LOC_Os10g19880 (Large secreted protein, putative, expressed) in Oryza sativa

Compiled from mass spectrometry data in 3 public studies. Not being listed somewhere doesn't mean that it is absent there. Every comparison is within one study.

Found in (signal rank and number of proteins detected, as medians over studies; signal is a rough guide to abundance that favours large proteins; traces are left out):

leaf	no. 2000 of 4500 (2 studies, 1400 to 2500)
leaf (Oryza sativa with Magnaporthe oryzae)	no. 1400 of 2300 (1 study)
shoot	no. 2100 of 4300 (1 study)
shoot (Oryza sativa with Rhizoctonia solani)	no. 2200 of 4300 (1 study)